**Sdc3, Syndecan-3 in Rattus norvegicus**

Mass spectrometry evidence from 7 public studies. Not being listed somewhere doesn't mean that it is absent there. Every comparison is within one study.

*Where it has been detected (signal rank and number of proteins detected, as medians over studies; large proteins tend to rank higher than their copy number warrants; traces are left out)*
• frontal cortex: #3300 of 6700 (1 study)
• brain: #3300 of 5700 (2 studies, 1700 to 4900)
• medial amygdala: #3000 of 4500 (1 study)
• hippocampus: #5100 of 8000 (3 studies, 3100 to 5200)

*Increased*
• NHE6 knockout vs wild type — hippocampus of 8.5-month-old male rats — 1.3-fold (n=7)